## VC_2212 – Fe3+-citrate ABC transporter substrate-binding protein in Vibrio cholerae

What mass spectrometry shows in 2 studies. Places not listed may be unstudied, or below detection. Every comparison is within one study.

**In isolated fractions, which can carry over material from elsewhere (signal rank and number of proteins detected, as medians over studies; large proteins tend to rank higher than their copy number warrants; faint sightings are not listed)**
- cultured cells, membranes [rank 490 of 1700 (1 study)]

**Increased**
- luxO and hapR double knockout vs luxO knockout, in Vibrio cholerae cells: 2.5-fold (n=4)

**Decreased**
- rpoN knockout vs wild type, in Vibrio cholerae cells: 1.8-fold (n=4)
- luxO knockout vs wild type, in Vibrio cholerae cells: 1.7-fold (n=4)
- hapR complemented vs parent strain, in Vibrio cholerae N16961 cells: 2.4-fold (n=4)